golga4 (Golgin subfamily A member 4 isoform X1) in Danio rerio

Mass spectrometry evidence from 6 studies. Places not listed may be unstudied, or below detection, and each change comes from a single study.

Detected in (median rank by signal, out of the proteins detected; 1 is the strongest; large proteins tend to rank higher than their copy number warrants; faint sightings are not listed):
- larval trunk: rank 1600 of 5700 (1 study)
- ventricle: rank 1600 of 5000 (1 study)
- atrium: rank 1800 of 5300 (1 study)
- embryo: rank 2300 of 5700 (2 studies, 780 to 3800)
- liver: rank 2900 of 5200 (1 study)
- PAC2 cells: rank 3900 of 6400 (1 study)